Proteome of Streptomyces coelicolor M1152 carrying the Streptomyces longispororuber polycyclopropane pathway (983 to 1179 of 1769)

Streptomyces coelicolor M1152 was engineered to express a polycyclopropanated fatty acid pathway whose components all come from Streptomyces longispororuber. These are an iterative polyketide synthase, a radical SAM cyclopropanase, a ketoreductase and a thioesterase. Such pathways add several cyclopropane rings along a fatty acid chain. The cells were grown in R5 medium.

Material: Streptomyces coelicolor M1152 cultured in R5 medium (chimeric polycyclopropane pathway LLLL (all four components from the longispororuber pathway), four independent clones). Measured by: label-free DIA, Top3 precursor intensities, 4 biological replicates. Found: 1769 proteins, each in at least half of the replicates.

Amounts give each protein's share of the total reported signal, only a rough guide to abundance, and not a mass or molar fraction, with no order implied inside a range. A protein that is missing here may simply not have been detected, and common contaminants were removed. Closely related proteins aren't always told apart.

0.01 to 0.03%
  afsK – Serine/threonine-protein kinase AfsK
  argJ – Arginine biosynthesis bifunctional protein ArgJ
  coaD – Phosphopantetheine adenylyltransferase
  ddl – D-alanine--D-alanine ligase
  def1 – Peptide deformylase 1
  fbiB – Coenzyme F420:L-glutamate ligase
  gmk – Guanylate kinase
  hisN – Histidinol-phosphatase
  hyuA – D-hydantoinase
  miaB – tRNA-2-methylthio-N(6)-dimethylallyladenosine synthase
  murC – UDP-N-acetylmuramate--L-alanine ligase
  nadA – Quinolinate synthase A
  nadB – L-aspartate oxidase
  nadK2 – NAD kinase 2
  nrdB – Ribonucleoside-diphosphate reductase subunit beta
  pepE – Peptidase E
  pheS – Phenylalanine--tRNA ligase alpha subunit
  prfA – Peptide chain release factor 1
  pth – Peptidyl-tRNA hydrolase
  rimP – Ribosome maturation factor RimP
  rpmI – 50S ribosomal protein L35
  SCO0260 – Uncharacterized protein
  SCO0396 – Uncharacterized protein
  SCO0685 – Uncharacterized protein
  SCO0740 – Putative hydrolase
  SCO0769 – Putative oxidoreductase
  SCO0775 – Uncharacterized protein
  SCO0782 – Putative ribose-phosphate pyrophosphokinase
  SCO0977 – Uncharacterized protein
  SCO1020 – Uncharacterized protein
  SCO1024 – Uncharacterized protein
  SCO1054 – Putative aminotransferase
  SCO1147 – Putative ABC transporter transmembrane subunit
  SCO1148 – Putative ABC transporter
  SCO1155 – Uncharacterized protein
  SCO1197 – Putative acyl-CoA dehydrogenase
  SCO1199 – Putative oxidoreductase
  SCO1210 – Putative transcriptional regulatory protein
  SCO1317 – Uncharacterized protein
  SCO1319 – Putative membrane protein
  SCO1337 – Putative oxidoreductase
  SCO1346 – Putative 3-oxoacyl-[acyl-carrier protein] reductase
  SCO1382 – Uncharacterized protein
  SCO1423 – Putative glycosyl transferase
  SCO1424 – Uncharacterized protein
  SCO1557 – Lipoprotein
  SCO1571 – Uncharacterized protein
  SCO1627 – Putative ATP-GTP binding protein
  SCO1637 – Uncharacterized protein
  SCO1639 – Peptidyl-prolyl cis-trans isomerase
  SCO1661 – Putative glycerol-3-phosphate dehydrogenase
  SCO1669 – Putative ATP/GTP-binding protein
  SCO1700 – Putative membrane protein
  SCO1731 – Uncharacterized protein
  SCO1767 – Putative DNA hydrolase
  SCO1768 – Pseudouridine synthase
  SCO1785 – Putative iron-siderophore uptake system ATP-binding component
  SCO1840 – Putative ABC transporter ATP binding protein
  SCO1855 – Putative precorrin-4 C11-methyltransferase
  SCO1870 – Uncharacterized protein
  SCO1872 – Putative IclR-family transcriptional regulator
  SCO2010 – Putative branched chain amino acid transport permease
  SCO2015 – Putative nucleotidase
  SCO2069 – Uncharacterized protein
  SCO2088 – UDP-N-acetylmuramoyl-tripeptide--D-alanyl-D-alanine ligase
  SCO2098 – Putative methyltransferase
  SCO2138 – Uncharacterized protein
  SCO2140 – Putative transcriptional regulator
  SCO2237 – Putative lyase
  SCO2317 – Putative methyltransferase
  SCO2330 – Putative isochorismatase
  SCO2386 – Uncharacterized protein
  SCO2404 – Putative sugar-binding receptor
  SCO2469 – DnaG gene and flanking genes
  SCO2538 – Uncharacterized protein
  SCO2589 – Putative glycosyl transferase
  SCO2614 – Folylpolyglutamate synthase
  SCO2634 – Uncharacterized protein
  SCO2669 – Uncharacterized protein
  SCO2782 – Putative pyridoxal-dependent decarboxylase
  SCO2813 – Uncharacterized protein
  SCO2827 – Uncharacterized protein
  SCO2883 – Putative cytochrome P450
  SCO2913 – Uncharacterized protein
  SCO3018 – Putative regulatory protein
  SCO3028 – Phosphomannomutase
  SCO3091 – Cyclopropane-fatty-acyl-phospholipid synthase
  SCO3093 – Putative hydrolase
  SCO3116 – Uncharacterized protein
  SCO3119 – SCO3119 protein
  SCO3134 – Putative two-component system response regulator
  SCO3151 – Uncharacterized protein
  SCO3179 – Molybdenum cofactor biosynthesis protein (Putative secreted protein)
  SCO3190 – Large-conductance mechanosensitive channel
  SCO3289 – Putative large membrane protein
  SCO3306 – Putative aminotransferase
  SCO3307 – Uncharacterized protein
  SCO3322 – Putative membrane protein
  SCO3324 – Uncharacterized protein
  SCO3342 – Putative glycine-rich secreted protein
  SCO3486 – Putative aldehyde dehydrogenase
  SCO3565 – Putative integral membrane transport protein
  SCO3578 – Putative ion-transporting ATPase
  SCO3748 – Cold shock protein
  SCO3831 – E1-alpha branched-chain alpha keto acid dehydrogenase
  SCO3834 – Putative 3-Hydroxyacyl-CoA dehydrogenase
  SCO3913 – Uncharacterized protein
  SCO3929 – Uncharacterized protein
  SCO3941 – Putative serine/threonineprotein kinase
  SCO4118 – Putative tetR-family transcriptional regulator
  SCO4130 – Putative integral membrane protein
  SCO4179 – UPF0678 fatty acid-binding protein-like protein SCO4179
  SCO4251 – Putative secreted protein
  SCO4252 – Uncharacterized protein
  SCO4268 – Uncharacterized protein
  SCO4282 – Putative dimeric protein
  SCO4316 – DNA helicase
  SCO4325 – Cold shock protein B
  SCO4399 – Uncharacterized protein
  SCO4436 – Putative lyase
  SCO4471 – Putative secreted protein
  SCO4490 – Putative decarboxylase SCD69.10
  SCO4504 – Putative methyltransferase
  SCO4525 – Uncharacterized protein
  SCO4571 – NuoJ, NADH dehydrogenase subunit
  SCO4577 – Putative helicase
  SCO4633 – Uncharacterized protein
  SCO4675 – Uncharacterized protein
  SCO4692 – Uncharacterized protein
  SCO4776 – Putative serine/threonine protein kinase
  SCO4812 – Putative integral membrane protein
  SCO4821 – Uncharacterized protein
  SCO4826 – Putative membrane protein
  SCO4857 – Putative succinate dehydrogenase membrane subunit
  SCO4914 – Deoxyribose-phosphate aldolase
  SCO4930 – Putative enoyl-CoA hydratase
  SCO4981 – Putative bifunctional protein
  SCO4987 – Putative D-amino acid deaminase
  SCO4992 – Uncharacterized protein
  SCO5022 – Putative lipoprotein
  SCO5136 – Putative aminotransferase
  SCO5152 – Putative ATP-binding protein
  SCO5172 – Putative hydrolase
  SCO5256 – Uncharacterized protein
  SCO5257 – Methyltransferase
  SCO5259 – Permease
  SCO5337 – Uncharacterized protein
  SCO5393 – Putative ABC transporter ATP-binding subunit
  SCO5394 – Putative ABC transporter integral membrane subunit
  SCO5397 – Large Ala/Glu-rich protein
  SCO5400 – Putative transport system kinase
  SCO5405 – Putative transcriptional regulator
  SCO5491 – Uncharacterized protein
  SCO5508 – Putative oxidoreductase
  SCO5570 – Uncharacterized protein
  SCO5605 – Uncharacterized protein
  SCO5662 – Aminodeoxyfutalosine deaminase
  SCO5677 – Putative ATP/GTP binding protein
  SCO5854 – Sulfurtransferase
  SCO5901 – Uncharacterized RNA methyltransferase SCO5901
  SCO6084 – Putative DNA polymerase
  SCO6092 – Uncharacterized protein
  SCO6103 – Putative acetyltransferase
  SCO6134 – Putative regulatory protein
  SCO6246 – Transcriptional regulator for glyoxylate bypass
  SCO6423 – Putative lipoate-protein ligase
  SCO6454 – Putative ABC transporter ATP-binding protein
  SCO6476 – Uncharacterized protein
  SCO6480 – Uncharacterized protein
  SCO6488 – Putative acyl-peptide hydrolase
  SCO6540 – Putative pterin-4-alpha-carbinolamine dehydratase
  SCO6570 – Putative oxidoreductase
  SCO6571 – Putative DNA-binding protein
  SCO6627 – Uncharacterized protein
  SCO6637 – Uncharacterized protein
  SCO6644 – Putative solute-binding lipoprotein
  SCO6658 – 6-phosphogluconate dehydrogenase
  SCO6663 – Transketolase B
  SCO6745 – Uncharacterized protein
  SCO6755 – Putative transferase
  SCO6759 – Putative phytoene synthase
  SCO6763 – Putative polyprenyl synthatase
  SCO7191 – Putative secreted protein
  SCO7327 – Histidine kinase
  SCO7460 – Putative lipoprotein
  SCO7580 – Uncharacterized protein
  SCO7617 – Uncharacterized protein
  SCO7631 – Putative secreted protein
  SCO7647 – Putative calcium binding protein
  secF – Protein translocase subunit SecF
  sti1 – Subtilase-type protease inhibitor
  thiL – Thiamine-monophosphate kinase
  thrB – Homoserine kinase
  trxC – Putative thioredoxin-2
  whiA – Sporulation transcription regulator WhiA
  xylB – Xylulose kinase
  xyoA – Probable xylitol oxidase